EXPB3 Expansin-B3, Oryza sativa

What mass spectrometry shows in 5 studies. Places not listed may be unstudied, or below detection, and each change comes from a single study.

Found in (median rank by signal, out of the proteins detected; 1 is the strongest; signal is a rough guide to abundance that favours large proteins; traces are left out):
• leaf | rank 1100 of 6800 (4 studies, 630 to 2300)
• leaf (Oryza sativa with Magnaporthe oryzae) | rank 700 of 1600 (1 study)
• shoot | rank 2200 of 4300 (1 study)
• shoot (Oryza sativa with Rhizoctonia solani) | rank 2300 of 4300 (1 study)
• seed | rank 3600 of 6000 (1 study)

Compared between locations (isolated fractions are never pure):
• seed vs leaf — Oryza sativa — 7.8× lower (n=3)